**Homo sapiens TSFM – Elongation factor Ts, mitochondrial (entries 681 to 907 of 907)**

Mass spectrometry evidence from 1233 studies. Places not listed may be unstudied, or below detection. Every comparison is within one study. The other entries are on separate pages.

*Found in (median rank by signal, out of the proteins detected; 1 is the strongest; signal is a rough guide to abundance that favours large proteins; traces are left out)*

* lung microvascular endothelial cells — no. 2600 of 4600 (1 study)
* dental pulp stem cells — no. 2600 of 4400 (1 study)
* craniopharyngioma — no. 2300 of 3600 (1 study)
* epidermis of skin equivalent — no. 2400 of 3700 (1 study)
* low-grade serous ovarian cancer cells — no. 2300 of 3400 (1 study)
* skull — no. 2800 of 5100 (1 study)
* MRC-5 cells — no. 3000 of 5900 (1 study)
* NCI-H1650 cells — no. 2300 of 3300 (1 study)
* induced hepatocytes — no. 3100 of 5900 (1 study)
* MDA-MB-231-LM2 cells — no. 3000 of 5600 (1 study)
* brain organoids (Homo sapiens with Oropouche virus) — no. 2900 of 5200 (1 study)
* urothelial tumoroids — no. 2500 of 3800 (1 study)
* medulloblastoma tumor — no. 3700 of 8300 (1 study)
* HEK293T cells (Homo sapiens with Severe acute respiratory syndrome coronavirus 2) — no. 3000 of 5200 (1 study)
* aortic valve — no. 2500 of 3800 (1 study)
* BJ-5ta cells — no. 3300 of 6400 (1 study)
* dermal lymphatic endothelial cells — no. 2800 of 4600 (1 study)
* pelvis — no. 3100 of 5400 (1 study)
* vertebra — no. 3200 of 5700 (1 study)
* neutrophils — no. 3100 of 5000 (1 study)
* carotid atherosclerotic plaque — no. 2900 of 4400 (1 study)
* CA1 region of hippocampus — no. 3200 of 5300 (1 study)
* pancreas — no. 3600 of 6300 (2 studies, 3500 to 3600)
* iPSC-derived cardioids — no. 3100 of 4600 (1 study)
* exocrine pancreas parenchyma — no. 3500 of 5900 (1 study)
* cultured adipocytes — no. 3600 of 6000 (1 study)
* articular chondrocytes — no. 4100 of 7200 (1 study)
* metastatic pancreatic ductal adenocarcinoma tumor — no. 4000 of 7000 (1 study)
* aortic smooth muscle cells — no. 3500 of 5300 (1 study)
* TIG-3 cells — no. 4000 of 6700 (1 study)
* vertebra bone marrow — no. 3700 of 5400 (1 study)
* LM2 cells — no. 4400 of 7400 (1 study)

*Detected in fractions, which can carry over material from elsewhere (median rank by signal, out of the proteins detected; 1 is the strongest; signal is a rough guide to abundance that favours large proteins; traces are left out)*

* K562 cells, mitochondria — no. 88 of 3100 (1 study)
* HEK293T cells, mitochondria — no. 110 of 2800 (3 studies, 93 to 180)
* brain, sarkosyl-insoluble fraction — no. 160 of 2500 (1 study)
* HEK293 cells, mitochondria — no. 250 of 3100 (6 studies, 210 to 1000)
* glioblastoma cells, mitochondria-associated membranes — no. 410 of 7500 (1 study)
* neuroblastoma xenograft, plasma membrane — no. 330 of 4300 (1 study)
* HAP1 cells, mitochondria — no. 270 of 2700 (1 study)
* cerebral cortex, insoluble fraction — no. 190 of 1200 (1 study)
* K562 cells, mitochondria soluble fraction — no. 260 of 2200 (1 study)
* PC-3 cells, membranes — no. 410 of 4600 (1 study)
* SH-SY5Y cells, mitochondria — no. 340 of 3000 (1 study)
* HD-MB03 cells, nucleus — no. 300 of 2200 (1 study)
* U2OS cells, mitochondria — no. 300 of 2100 (1 study)
* T47D cells, mitochondria — no. 310 of 2100 (1 study)
* NGP cells, plasma membrane — no. 530 of 5500 (1 study)
* HCT116 cells, mitochondria — no. 240 of 1000 (1 study)
* fibroblasts, mitochondria — no. 370 of 2300 (1 study)
* MOLM-13 cells, mitochondria — no. 350 of 2100 (1 study)
* MCF7 cells, membrane and organelle fraction — no. 330 of 1800 (1 study)
* U2OS cells, mitochondrial membranes — no. 470 of 3600 (1 study)
* LAPC-4 cells, extracellular vesicles — no. 650 of 5600 (1 study)
* cerebral cortex, sarkosyl-insoluble fraction — no. 380 of 1800 (1 study)
* HEK293 cells, nucleoplasm — no. 560 of 3700 (2 studies, 370 to 740)
* HEK293T cells, REEP5-positive ER membrane vesicles — no. 600 of 3700 (1 study)
* U2OS cells, mitochondria-enriched membranes — no. 620 of 3900 (1 study)
* HEK293F cells, microsomes — no. 630 of 3500 (1 study)
* K562 cells, lysosomal insoluble fraction — no. 690 of 3600 (1 study)
* AMO-1 cells, cell surface — no. 690 of 3300 (3 studies, 640 to 870)
* induced pluripotent stem cells, mitochondria-enriched membranes — no. 720 of 3300 (1 study)
* HEK293 cells, exported nanoparticle-condensate complexes — no. 680 of 2500 (1 study)
* K562 cells, lysosomes — no. 840 of 3700 (1 study)
* HEK293 cells, soluble fraction — no. 920 of 4300 (1 study)
* N/TERT keratinocytes, cell surface — no. 780 of 2800 (1 study)
* BEAS-2B cells, nucleus — no. 880 of 3600 (1 study)
* HCT116 cells, nucleus — no. 1000 of 4700 (1 study)
* BEAS-2B cells, cytoplasm — no. 920 of 3800 (1 study)
* pancreatic cancer cell lines, cell surface — no. 890 of 3600 (1 study)
* cerebral cortex, synaptoneurosomes — no. 1100 of 5400 (1 study)
* PC-3 cells, extracellular vesicles — no. 910 of 3600 (1 study)
* MM.1S cells, cell surface — no. 840 of 2900 (1 study)
* HEK293T cells, microsomes — no. 1300 of 6400 (1 study)
* NCCIT cells, membranes — no. 920 of 3400 (1 study)
* HEK293F cells, cytoplasm — no. 1200 of 5700 (1 study)
* 16HBE14o- cells, microvesicles — no. 1000 of 3800 (1 study)
* metastatic melanoma tissue, extracellular vesicles — no. 1400 of 6000 (1 study)
* fibroblasts, organelles — no. 1500 of 6700 (1 study)
* brain white matter, myelin — no. 1300 of 4600 (1 study)
* IMR-90 cells, insoluble fraction — no. 1600 of 7300 (1 study)
* fibroblasts, organelles (Homo sapiens with Murine respirovirus) — no. 1600 of 6700 (1 study)
* engineered vascular tissue, ECM-enriched extract (guanidine) — no. 1800 of 7800 (1 study)
* Huh7 cells, cytoplasm — no. 1700 of 5700 (1 study)
* fibroblasts, nucleus — no. 1800 of 6600 (1 study)
* angular gyrus, sarkosyl-insoluble fraction — no. 2000 of 7500 (1 study)
* fibroblasts, nucleus (Homo sapiens with Murine respirovirus) — no. 2000 of 6600 (1 study)
* engineered vascular tissue, soluble extract — no. 2300 of 8100 (1 study)

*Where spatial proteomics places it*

* mitochondrion — U2OS cells, NCI-H1975 cells, NCI-H2009 cells, Flp-In 293 cells, MRC-5 cells, fibroblasts, HFFF2 cells, liver, HEK293 cells, SGBS adipocytes, THP-1 cells, iNeurons, iPSC-CMs, CFBE41o- cells, A549 cells

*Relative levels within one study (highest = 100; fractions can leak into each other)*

* LCC2 cells 100, MCF7 cells 94, SK-BR-3 cells 83, BT-549 cells 82, down to HCC1187 cells 55
* T47D cells 100, MCF7 cells 79, HCC1143 cells 70, HCC1419 cells 60, down to MDA-MB-157 cells 44
* RKO cells 100, HT-29 cells 98, induced pluripotent stem cells 49
* ACHN cells 100, ECRF24 cells 61, Caki-1 cells 52, Caki-2 cells 50, down to A-498 cells 30
* HL-60 cells 100, ML-2 cells 55, SIG-M5 cells 53, NB4 cells 48, down to KG-1a cells 14
* SK-MEL-1 cells 100, SK-MEL-3 cells 32, A375 cells 23, G-361 cells 22, down to RPMI-7951 cells 17
* KYSE-270 cells 100, SU.86.86 cells 92, TT cells 32, COR-L24 cells 24
* Caco-2 cells membranes 100, SK-BR-3 cells membranes 45, PNT2 cells membranes 18
* adipocytes 100, stromal vascular fraction 51, white adipose tissue 48
* HEK293T cells 100, HCT116 cells 81, U2OS cells 67, RPE1 cells 54
* HuH-1 cells 100, PLC/PRF/5 cells 80, HepG2 cells 80, HuH-6 cells 59, down to SNU-387 cells 19
* LPS141 cells 100, MCF7 cells 48, SK-MEL-2 cells 34, K562 cells 30, down to NCI-H2030 cells 20
* MIA PaCa-2 cells 100, AsPC-1 cells 92, SW1990 cells 68, Panc 10.05 cells 53, down to HPAC cells 49
* HuH-1 cells 100, PLC/PRF/5 cells 79, HepG2 cells 79, Huh-6 cells 59, down to SNU-387 cells 19
* NIH:OVCAR-3 cells 100, A2780 cells 73, OVSAHO cells 70, KURAMOCHI cells 56, down to ES-2 cells 44
* T47D cells mitochondria 100, MCF-12F cells mitochondria 9, MDA-MB-231 cells mitochondria 1
* BT-549 cells 100, MCF10A cells 94, MDA-MB-231 cells 24
* fractions of HEK293T cells: REEP5-positive ER membrane vesicles 100, whole 55, microsomes 45
* fractions of HEK293T cells: whole 100, microsomes 46, SEC61b-positive ER membrane vesicles 42
* fractions of MDA-MB-231 cells: motile vesicles 100, blebbisomes 44, large extracellular vesicles 15, small extracellular vesicles 6

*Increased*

* human 22Rv1 prostate cancer cells vs human RWPE-1 benign prostate epithelial cells; 22Rv1 prostate cancer cells vs benign RWPE-1 cells, both in MEM: 2.1-fold (n=3)
* human A549 lung carcinoma cells; PRDX6 knockdown vs control siRNA: 2-fold (n=3)
* human A549 lung carcinoma cells; 4 Gy ionizing radiation vs unirradiated, both control siRNA: 1.7-fold (n=3)
* adrenal gland tissue from children; adrenocortical tumour vs normal adrenal tissue: 1.7-fold (n=32)
* primary B cells isolated from human peripheral blood and cultured; EBV infection (4 days) vs uninfected: 1.8-fold (n=3)
* primary B cells isolated from human peripheral blood and cultured; EBV infection (7 days) vs uninfected: 1.8-fold (n=3)
* primary B cells isolated from human peripheral blood and cultured; EBV infection (14 days) vs uninfected: 1.6-fold (n=3)
* primary B cells isolated from human peripheral blood and cultured; EBV infection (28 days) vs uninfected: 1.5-fold (n=3)
* human bone marrow-derived mesenchymal stromal cells expanded in culture; adipogenic differentiation (14 days) vs undifferentiated: 2.5-fold (n=5)
* surgically resected breast tissue from patients with triple-negative breast cancer; triple-negative breast tumor vs matched adjacent non-tumor tissue: 2.1-fold (n=9)
* cultured human cancer cells; IMT1 (96 h) vs untreated: 1.5-fold (n=5)
* 10-week cortical organoids differentiated from human induced pluripotent stem cells vs human induced pluripotent stem cells (UCLiOO017-A-1 line); cortical organoids (BrainPhys medium) vs undifferentiated iPSCs: 1.6-fold (n=3)
* human neocortex-derived neuroepithelial stem cell cultures; 30 days of differentiation vs undifferentiated stem cells: 1.6-fold (n=3)
* human neocortex-derived neuroepithelial stem cell cultures; 60 days of differentiation vs undifferentiated stem cells: 1.9-fold (n=3)
* human neocortex-derived neuroepithelial stem cell cultures; 120 days of differentiation vs undifferentiated stem cells: 2.3-fold (n=2)
* adipocytes differentiated in culture from stromal vascular fraction cells of human subcutaneous adipose tissue; rosiglitazone vs solvent control: 3.7-fold (n=7)
* microdissected parenchymal regions of pancreas from pancreatic ductal adenocarcinoma patients; neoplastic parenchyma vs histologically healthy acinar parenchyma: 1.7-fold (n=9)
* laser-microdissected epithelial cells from human fallopian tube lesions and high-grade serous carcinoma; invasive carcinoma vs FOXJ1-negative epithelium: 1.6-fold (n=6)
* human HAP1 cells; IFNα2a vs untreated, in USP18 knockout: 1.8-fold (n=3)
* human HFF-1 foreskin fibroblasts; HCMV infection (72 h) vs mock, in wild-type cells: 1.8-fold (n=4)
* human HMC3 microglial cells; narciclasine (24 h) vs DMSO: 1.6-fold (n=3)
* human HMC3 microglial cells; Torin2 (24 h) vs DMSO: 1.8-fold (n=3)
* day-12 induced neurons derived from human H9 embryonic stem cells; FAM134A/B/C, TEX264 and CCPG1 quintuple knockout vs wild type: 1.7-fold (n=3)
* day-12 induced neurons derived from human H9 embryonic stem cells; CCPG1 loss added to FAM134A/B/C and TEX264 quadruple knockout (quintuple vs quadruple knockout): 1.7-fold (n=3)
* human iPSC-derived cells carrying doxycycline-inducible NGN2, cultured feeder-free; day 14 of neuronal induction vs undifferentiated iPSCs: 1.5-fold (n=3)
* human induced pluripotent stem cells 201B7 vs human dermal fibroblasts HDF1388 in culture; iPSC 201B7 vs parental dermal fibroblasts: 2.8-fold (n=3)
* human iPSC-derived cardiomyocytes; day 60 vs day 5 of maturation, wild type: 2.7-fold (n=3)
* human Ff-I01 iPSCs differentiated into hepatocyte-like cells in 2D culture; day 13 of differentiation vs day 0 iPSCs: 1.4-fold (n=3)
* human Ff-I01 iPSCs differentiated into hepatocyte-like cells in 2D culture; day 17 of differentiation vs day 0 iPSCs: 2.2-fold (n=2)
* human Ff-I01 iPSCs differentiated into hepatocyte-like cells in 2D culture; day 21 of differentiation vs day 0 iPSCs: 1.6-fold (n=3)
* human K562 chronic myeloid leukemia cells and their imatinib-resistant derivative ImR; imatinib-resistant ImR vs parental K562, both drug-free: 1.4-fold (n=4)
* adjacent non-tumour kidney tissue from patients with chromophobe renal cell carcinoma; chromophobe renal cell carcinoma tumour vs adjacent healthy kidney tissue: 1.8-fold (n=10)
* human LNCaP prostate cancer cells vs human RWPE-1 benign prostate epithelial cells; LNCaP prostate cancer cells vs benign RWPE-1 cells, both in MEM: 1.8-fold (n=3)
* human MCF-7 breast cancer cells FACS-sorted from 3D spheroids; co-culture with neural progenitor cells vs spheroids alone: 1.9-fold (n=4)
* in vitro polarized macrophages derived from blood monocytes of healthy donors; M1 polarization (LPS + IFN-gamma) vs M2 polarization (IL-4 + IL-13): 1.7-fold (n=3)
* pancreatic cells differentiated in vitro from human embryonic stem cell line HUES8; day 59 duct-like organoids vs day 13 pancreatic progenitors: 1.4-fold (n=3)
* human prostate cancer cells; PDIA1 knockdown vs scrambled control: 3.4-fold (n=5)
* human SH-SY5Y neuroblastoma cells; retinoic acid in 10% FBS for 6 days vs undifferentiated: 1.6-fold (n=3)
* human SH-SY5Y neuroblastoma cells; differentiation for 10 days vs undifferentiated, wild type: 1.6-fold (n=3)
* in vitro stimulated primary human T cells; chronic vs acute stimulation at day 8: 1.6-fold (n=3)
* human THP-1 cells; Semliki Forest virus infection vs mock: 1.6-fold (n=4)
* PMA-differentiated human THP-1 macrophages vs human THP-1 cells; PMA-differentiated M0 macrophages vs undifferentiated THP-1 monocytes: 1.7-fold (n=3)
* chromatin fraction of human U2OS cells; H2O2 (60 min) vs untreated: 2.3-fold (n=4)
* human U937 promonocytic cells; DON plus prostratin vs untreated: 1.3-fold (n=3)
* human UM-Chor1 chordoma cells expressing Cas9; TBXT-inhibiting DARPin D4 vs control DARPin E3_5, both with non-targeting sgRNA: 1.6-fold (n=3)
* human UM-Chor1 chordoma cells expressing Cas9; TBXT-inhibiting DARPin D4 vs control DARPin E3_5, both with IGFBP3 knockout: 1.6-fold (n=3)

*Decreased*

* human 22Rv1 prostate cancer cells; PeS-9 (4 µM, 48 h) vs DMSO vehicle: 2.2-fold (n=3)
* engineered cardiac microtissues from human embryonic stem cell-derived cardiomyocytes and fibroblasts; hESC-macrophage engraftment vs no macrophages, day 14: 1.6-fold (n=9)
* human cerebral organoids derived from stem cells; day 70 vs day 0 of differentiation: 1.4-fold (n=4)
* human cerebral organoids derived from stem cells; day 120 vs day 0 of differentiation: 1.5-fold (n=4)
* human DU145 prostate cancer cells; GC7 vs untreated: 3-fold (n=3)
* human HEK293 cells; MRPS31 knockout vs wild type: 1.7-fold (n=4)
* mitochondria isolated from human HEK293 cells; GTPBP8 knockout vs wild type: 1.9-fold (n=3)
* human HEK293 cells; COX6B1 knockout vs wild type: 1.6-fold (n=3)
* human induced pluripotent stem cells undergoing hepatogenic differentiation; day 12 of hepatogenic differentiation vs day 0 undifferentiated: 1.6-fold (n=4)
* immature hepatocytes (day 16 of differentiation) derived from human embryonic stem cells; HNF4A DNA-binding domain deletion vs wild type, at day 16: 1.5-fold (n=4)
* human HT-1080 fibrosarcoma cells; elesclomol with CuCl2 vs vehicle (DMSO): 1.4-fold (n=3)
* human hTERT RPE-1 retinal pigment epithelial cells; ionizing radiation-induced senescence vs proliferating cells: 1.5-fold (n=4)
* induced hepatocytes differentiated from human iPSCs in culture vs human induced pluripotent stem cells; induced hepatocytes vs iPSCs, both control: 1.6-fold (n=5)
* H9 human embryonic stem cells differentiating into induced neurons by NGN2 induction; day 12 vs day 0 of neuronal differentiation: 1.3-fold (n=2)
* human iPSC-derived NGN2-induced glial-free excitatory neurons (igNeurons) differentiated from iPSCs; 9 days of differentiation vs undifferentiated iPSCs: 1.5-fold (n=3)
* NP-40-soluble proteins of human K562 cells; heat shock (0 h recovery) vs mock shock: 1.4-fold (n=3)
* NP-40-soluble proteins of human K562 cells; heat shock (1 h recovery) vs mock shock: 1.3-fold (n=3)
* NP-40-soluble proteins of human K562 cells; heat shock (2 h recovery) vs mock shock: 1.4-fold (n=3)
* NP-40-soluble proteins of human K562 cells; heat shock (3 h recovery) vs mock shock: 1.5-fold (n=3)
* lysosomes isolated by Lyso-IP from human K562 CRISPRi cells (total lysosomal extract); MYLIP knockdown vs non-targeting control: 1.5-fold (n=3)
* human LUHMES cells differentiated towards neurons in culture; day 15 of differentiation vs day 0, wild type: 1.5-fold (n=3)
* human MDA-MB-231 triple-negative breast cancer cells; TR-57 (150 nM, 48 h) vs DMSO vehicle: 8.4-fold (n=11)
* human MDA-MB-231 breast cancer cells vs human MCF-10A breast epithelial cells; MDA-MB-231 triple-negative breast cancer cells vs non-tumorigenic MCF-10A cells: 3.9-fold (n=9)
* WHO grade I meningioma tumour tissue from patients; formalin-fixed paraffin-embedded vs fresh frozen preservation: 2.2-fold (n=8)
* primary human monocyte-derived macrophages differentiated in vitro from blood CD14+ monocytes; M2a (M-CSF, then IL-4 and IL-13) vs M1 (GM-CSF, then LPS and IFN-γ): 5.1-fold (n=4)
* primary human monocyte-derived macrophages differentiated in vitro from blood CD14+ monocytes; M2c (M-CSF, then IL-10) vs M1 (GM-CSF, then LPS and IFN-γ): 4-fold (n=4)
* human neuroblastoma cells; CREB knockdown vs control: 1.9-fold (n=3)
* human OMM2.5 uveal melanoma cells expressing Cas9 with a doxycycline-inducible CDS2 sgRNA; doxycycline-induced CDS2 knockout vs DMSO vehicle: 1.3-fold (n=3)
* single human PC3 prostate cancer cells; cisplatin-induced drug-resistant cells vs parental: 1.7-fold (n=72)
* human ReNcell neural stem cells differentiated into neurons; day 8 vs day 0 of neuronal induction, 2D culture: 1.5-fold (n=2)
* human ReNcell neural stem cells differentiated into neurons; day 18 vs day 0 of neuronal induction, 2D culture: 1.3-fold (n=2)
* human SEM B-cell acute lymphoblastic leukemia cells carrying an auxin-inducible degron on CTCF; CTCF degradation by IAA (48 h) vs untreated: 1.3-fold (n=3)
* in vitro differentiated human SGBS adipocytes; 10 µM TBBPA vs DMSO (8 days): 2.1-fold (n=4)
* human SH-SY5Y neuroblastoma cells; differentiated vs undifferentiated, wild type: 1.5-fold (n=3)
* human SH-SY5Y neuroblastoma cells infected with Trypanosoma cruzi; ST8Sia2 siRNA silencing vs transfection reagent alone, both infected with T. cruzi: quantified only in control (n=3)
* culture supernatant of human THP-1 cells; TNF plus cycloheximide (24 h) vs before treatment: 1.9-fold (n=4)

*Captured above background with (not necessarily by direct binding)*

* glutathione-Sepharose pull-downs from human 293T cell lysate; GST-Spike tail (1237-1273) pull-down vs GST alone: 14-fold (n=3)
* BioID streptavidin pull-downs of BirA*-GR from human Flp-In T-REx 293 cells vs streptavidin pull-downs of BirA* control from human Flp-In T-REx 293 cells; BirA*-GR pull-down vs BirA* alone, both with dexamethasone: 5.3-fold (n=2)
* streptavidin pull-downs of biotinylated proteins from mitochondria of human HEK293 Flp-In T-REx cells expressing BirA* fusions; GTPBP8-BirA* vs mitochondrial targeting sequence-BirA* control: 3.3-fold (n=3)
* streptavidin pull-downs of biotinylated proteins from mitochondria of human HEK293 Flp-In T-REx cells expressing BirA* fusions; GTPBP8 S124A-BirA* vs mitochondrial targeting sequence-BirA* control: 3.3-fold (n=3)
* streptavidin pull-downs of biotin-labelled proteins from human HEK293 cells expressing mitochondrial matrix-targeted APEX2; MTS-APEX2 labelling pull-down vs negative control: 15-fold (n=3)
* antibody-guided proximity-labeling pull-downs from human HEK293T cells; anti-SSBP1 antibody vs control IgG: 7.4-fold (n=3)
* APEX proximity-labelling pull-downs from human HEK293T cells; APEX-p62 pull-down vs APEX alone: 2.1-fold (n=5)
* streptavidin pull-downs from methanol-fixed human HEK293T cells expressing profilin 1 variants, labelled in trans with antibody-APEX2; SunTag-tagged PFN1 C71G vs untagged PFN1 C71G: 2.5-fold (n=3)
* streptavidin pull-downs from methanol-fixed human HEK293T cells expressing profilin 1 variants, labelled in trans with antibody-APEX2; SunTag-tagged PFN1 M114T vs untagged PFN1 M114T: 3.6-fold (n=3)
* streptavidin pull-downs of biotinylated proteins from human HEK293 T-REx cells expressing miniTurboID-V5; PRICKLE2 miniTurboID vs miniTurboID alone: 2.9-fold (n=5)
* ChIRP pull-downs with HOTAIR probes from UV-crosslinked human MCF7 cells vs ChIRP pull-downs with LacZ control probes from UV-crosslinked human MCF7 cells; HOTAIR probe pull-down vs LacZ probe pull-down: quantified only in HOTAIR (n=3)
* streptavidin pull-downs from patient-derived glioblastoma culture U3017MG; endocytosed biotinylated capture vs control capture, hypoxia: quantified only in Endocytosed hypoxia (n=3)
* streptavidin-enriched proteins from human SJSA-1 cells photo-crosslinked with clickable probes; probe 2 vs Navtemadlin alone without probe: quantified only in Probe 2 (n=4)
* StcE E447D mucin pull-downs from human SK-BR-3 breast cancer cell lysate vs human SK-BR-3 breast cancer cell lysate; StcE E447D pull-down vs unenriched lysate: 16-fold (n=3)
* GFP-Trap pull-downs from human U2OS cells with doxycycline-inducible GFP-FAM111 constructs; GFP-FAM111A wild type with doxycycline vs no doxycycline: quantified only in FAM111A WT (n=3)

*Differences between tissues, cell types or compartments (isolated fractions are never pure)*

* Homo sapiens; primary adipocytes vs stromal vascular fraction: 2-fold higher (n=7)
* extracellular vesicles isolated by density gradient from postmortem brain tissue of individuals with Alzheimer's disease; density fraction 7 (mitochondria-enriched EVs) vs fraction 4 (endo-lysosomal-enriched EVs): quantified only in Fraction 7 (n=8)
* archival FFPE triple-negative breast cancer tissue, laser-microdissected cellular neighborhoods; immune-enriched vs tumor-enriched cellular neighborhood: 1.7-fold higher (n=4)
* Homo sapiens CD4+ T cells; membrane/organelle fraction vs cytosol, resting cells: 4.6-fold higher (n=3)
* Homo sapiens cultured cells; nucleus vs cytoplasm in mock-infected cells: 2.7-fold lower (n=4)
* Homo sapiens; fibroblasts vs embryonic stem cells: 1.5-fold lower (n=3)
* Homo sapiens; fibroblasts vs iPSCs: 1.4-fold lower (n=3)
* Homo sapiens foreskin fibroblasts; nuclear vs cytoplasmic fraction, mock-infected: 4-fold lower (n=3)
* Homo sapiens HEK293F cells; nuclear fraction vs cytoplasmic fraction: 5.6-fold lower (n=4)
* human HEK293T cells expressing cleavable epitope-tagged SEC61b; microsomes vs cell lysate: 2.2-fold lower (n=3)
* Homo sapiens; HepG2 cells vs PH5CH hepatocytes: 1.8-fold higher (n=3)
* Homo sapiens; HT-29 cells vs iPSCs: 1.9-fold higher (n=3)
* Homo sapiens iPSC-derived cortical neurons; neurites vs somata, wild-type ZNF804A: 1.7-fold lower (n=5)
* Homo sapiens; KURAMOCHI vs NIHOVCAR3 cells: 1.8-fold lower (n=6)
* Homo sapiens; liver sinusoidal endothelial cells vs hepatocytes: 3-fold lower (n=3)
* Homo sapiens; MCF-7 vs HEK293 cells: 2.3-fold higher (n=3)
* extracellular vesicles from human MDA-MB-231 breast cancer cells; MoVes vs small EVs: 18-fold higher (n=3)
* human neural stem cells; nucleus vs cytosol: 1.6-fold lower (n=4)
* Homo sapiens; RKO cells vs iPSCs: 2-fold higher (n=3)
* Homo sapiens trophectoderm stem cells; extracellular vesicles vs whole cell lysate: 2.9-fold lower (n=6)

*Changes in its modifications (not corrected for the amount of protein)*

* K65 acetylation (P43897): human JJN3 multiple myeloma cells; KANSL2 knockout vs wild type: 1.7-fold lower (n=4)
* K96 acetylation (P43897): human HAP1 cells; HDAC3 knockout with catalytically inactive HDAC3 vs wild type: 1.5-fold lower (n=3)